## OGFOD1 – 2-oxoglutarate and iron dependent oxygenase domain containing 1 in Chlorocebus sabaeus

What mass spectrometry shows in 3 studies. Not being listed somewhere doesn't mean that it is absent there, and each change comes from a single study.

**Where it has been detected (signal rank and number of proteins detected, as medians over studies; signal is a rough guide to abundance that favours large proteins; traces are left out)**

* Vero E6 cells: #2000 of 5100 (2 studies, 1800 to 2300)
* Vero E6 cells (Chlorocebus sabaeus with Severe acute respiratory syndrome coronavirus 2): #2500 of 5200 (2 studies, 2400 to 2600)
* COS-7 cells: #4000 of 7900 (1 study)